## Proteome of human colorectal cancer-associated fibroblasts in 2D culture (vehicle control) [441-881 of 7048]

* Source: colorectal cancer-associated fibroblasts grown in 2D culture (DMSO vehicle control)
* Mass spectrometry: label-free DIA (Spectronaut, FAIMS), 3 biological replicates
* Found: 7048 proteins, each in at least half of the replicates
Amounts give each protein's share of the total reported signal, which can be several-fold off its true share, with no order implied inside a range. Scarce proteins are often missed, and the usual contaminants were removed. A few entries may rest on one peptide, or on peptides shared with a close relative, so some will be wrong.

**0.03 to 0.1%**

* ACLY
* ACO2
* ALAD
* ALDH9A1
* AP2A1
* ARHGDIA
* ARL3
* ATP2A2
* ATP5PO
* CAV1
* CDC37
* CDC42
* CLIC4
* CMPK1
* COTL1
* CRTAP
* CSE1L
* CTNNA1
* DDB1
* EIF2S3
* EIF3A
* EIF4A3
* EPRS1
* ERAP1
* FHL1
* FKBP10
* FKBP3
* G3BP1
* GBE1
* GCLM
* GNAI2
* GNAS
* GNS
* GOT1
* HADH
* HADHA
* HARS1
* HNRNPA1
* HNRNPDL
* HNRNPL
* HNRNPUL1
* HSD17B10
* KCTD12
* LAP3
* LIMCH1
* NUTF2
* PA2G4
* PDCD6
* PDCD6IP
* PDE5A
* PEBP1
* PLPP3
* PLSCR1
* PRMT1
* PSMA1
* PSME2
* RPL23
* RPL35
* RPS2
* SEC23A
* SEPTIN2
* SLC25A24
* SNX3
* SSB
* SURF4
* TUBA1C
* USP5
* VAT1

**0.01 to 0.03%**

* ABCC4
* ACAA2
* ACO1
* ACOT1
* ACTA1
* ADD3
* AK2
* AK3
* AKR1A1
* AKR7A2
* ALDH18A1
* ALDH7A1
* ALDOC
* ALYREF
* ANK2
* AP1B1
* AP2A2
* AP2S1
* APEX1
* API5
* ARCN1
* ARF4
* ARRB1
* ARSB
* ASAH1
* ATAD3A
* ATL3
* ATP2B1
* ATP5PD
* BDH2
* BLVRA
* BSG
* BUB3
* BZW1
* CACNA2D1
* CAND1
* CAPRIN1
* CAT
* CAV2
* CBX3
* CCAR2
* CCDC22
* CCT7
* CD44
* CD63
* CFL2
* CNDP2
* CNP
* COL18A1
* COL1A1
* COPB1
* COPG1
* COX6B1
* CPNE1
* CPNE3
* CPOX
* CPQ
* CSNK2A1
* CSRP1
* CSRP2
* CTBP2
* CTNNB1
* CTNND1
* CTTN
* CYB5R1
* CYC1
* CYCS
* CYFIP1
* CZIB
* DBN1
* DBNL
* DCTN2
* DDAH1
* DDAH2
* DDT
* DDX39B
* DDX6
* DEK
* DES
* DHRS7
* DLST
* DNM2
* DPM1
* DYNLL2
* DYNLRB1
* ECHS1
* EEA1
* EHD1
* EIF2S1
* EIF3B
* EIF3C
* EIF3D
* EIF3E
* EIF3F
* EIF3G
* EIF3L
* EIF4E
* EIF4G2
* EIF5
* EIF6
* ELAVL1
* ENAH
* ENO2
* ERGIC1
* ERH
* ERLIN2
* ESD
* ESYT1
* EWSR1
* EZR
* FABP4
* FAM114A1
* FARP1
* FARSB
* FASN
* FBL
* FDXR
* FH
* FKBP4
* FUBP1
* FYN
* GAA
* GARS1
* GART
* GBA1
* GBP2
* GFPT1
* GGH
* GLOD4
* GLRX3
* GNL1
* GPD2
* GPX8
* GSS
* GSTK1
* GSTM1
* GSTM2
* GSTM3
* GSTT1
* GTF2I
* GUSB
* H1-10
* H1-2
* H1-4
* HACD3
* HDGF
* HDLBP
* HEBP1
* HEXA
* HINT1
* HLA-B
* HMGB2
* HNRNPAB
* HNRNPH1
* HSD17B11
* HSPA4
* HYOU1
* IARS1
* IDH3A
* IFIT3
* IFITM3
* IGF2BP3
* IGFBP7
* IMMT
* IPO5
* ITGA1
* KANK2
* KARS1
* KIF5B
* KRAS
* LACTB
* LAMP2
* LARS1
* LBR
* LGALS3BP
* LMAN1
* LMAN2
* LMNB1
* LMOD1
* LPP
* LRP1
* LRPPRC
* LSM4
* LSS
* LTA4H
* MACF1
* MAPK1
* MAT2A
* MAT2B
* MBNL1
* MCM3
* MCTS1
* MRTO4
* MTCH2
* MYG1
* MYH10
* MYH14
* MYLK
* NAGK
* NANS
* NAPA
* NARS1
* NCAPH
* NDUFA10
* NDUFA13
* NDUFA8
* NDUFB4
* NDUFB9
* NDUFS1
* NDUFS2
* NDUFS7
* NDUFV1
* NEMF
* NES
* NEXN
* NNT
* NSF
* NUCB2
* NUDT21
* NUDT5
* NUMA1
* NXN
* OAT
* OLA1
* OXCT1
* P4HA2
* PABPC4
* PAFAH1B2
* PAFAH1B3
* PAICS
* PARP4
* PARVA
* PCYOX1
* PDHB
* PDIA6
* PDLIM5
* PEPD
* PGM1
* PGRMC1
* PLBD2
* PML
* PPP1CA
* PPP1R12A
* PPP2CA
* PPP3CA
* PRKAR1A
* PRPF8
* PSAP
* PSMA2
* PSMB2
* PSMB7
* PSMB8
* PSMC1
* PSMC2
* PSMC3
* PSMC4
* PSMC5
* PSMD12
* PSMD13
* PSMD2
* PSMD8
* PUF60
* PYGB
* PYGM
* RAB18
* RAB2B
* RAB6A
* RABL3
* RAI14
* RANBP1
* RANGAP1
* RARS1
* RAVER1
* RBM3
* RBPMS
* RECQL
* REXO2
* RFTN1
* RNPEP
* RNPS1
* RO60
* RPL12
* RPL13A
* RPL21
* RPL23A
* RPL32
* RPL34
* RPN2
* RPS28
* RPS29
* RPS4Y1
* RPS6
* RRAS2
* RSL1D1
* RUVBL1
* RUVBL2
* S100A11
* S100A13
* SAE1
* SAMHD1
* SARS1
* SBDS
* SDHB
* SEC11A
* SEC13
* SEC22B
* SEC24C
* SEC24D
* SELENBP1
* SEPTIN11
* SERPINB1
* SF3A1
* SF3B1
* SFXN3
* SHMT2
* SLC25A1
* SLC25A11
* SLC25A31
* SLC25A4
* SLIRP
* SNRNP200
* SNRNP70
* SNRPA
* SNRPA1
* SNRPD1
* SNRPD2
* SNTB2
* SNX12
* SOD1
* SOX13
* SPCS2
* SRI
* SSR4
* ST13
* STRAP
* SUB1
* SUCLA2
* SUCLG2
* TARS1
* TBCA
* TLN2
* TMED9
* TMEM109
* TMEM43
* TMOD3
* TMPO
* TNPO1
* TNS1
* TPP2
* TPT1
* TRIM25
* TST
* TUBB4A
* TWF1
* TXNDC12
* UBA2
* UBE2L3
* UBR4
* UQCRC2
* UROD
* USO1
* USP14
* VAPA
* VASP
* VDAC3
* VPS13C
* XPNPEP1
* XPO1
* YARS1
* YBX3
* YWHAH
* YWHAQ
* ZDHHC17